# Neurospora crassa NCU04192 (Vacuolar aspartyl aminopeptidase Lap4)

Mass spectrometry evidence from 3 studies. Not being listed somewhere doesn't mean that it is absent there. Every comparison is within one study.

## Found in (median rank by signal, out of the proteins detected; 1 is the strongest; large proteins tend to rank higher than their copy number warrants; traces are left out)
- conidia  #330 of 3600 (1 study)
- mycelium  #350 of 3600 (1 study)
- cultured cells  #400 of 3200 (2 studies, 380 to 410)